**PC O-18:2_20:4**

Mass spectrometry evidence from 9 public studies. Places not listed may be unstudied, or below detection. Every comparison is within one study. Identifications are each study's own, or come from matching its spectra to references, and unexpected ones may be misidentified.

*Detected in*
  left ventricle (Homo sapiens): 2 studies
  tongue (Homo sapiens): 1 study
  A549 cells (Homo sapiens): 1 study
  A549 cells (Homo sapiens with Rickettsia parkeri): 1 study
  MIA PaCa-2 cells (Homo sapiens): 1 study
  PANC-1 cells (Homo sapiens): 1 study
  adrenal gland (Mus musculus): 1 study
  heart (Mus musculus): 1 study
  blood serum (Rattus norvegicus): 1 study

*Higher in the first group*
  VLCAD knockout vs wild type, both on chow diet and fed, in hearts of seven-month-old male mice on a chow diet, fed: 1.5× (n=9)

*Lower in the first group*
  lauric acid-rich diet vs normal chow, both with vehicle, in plasma of female mice with experimental autoimmune encephalomyelitis: 7.4× (n=9)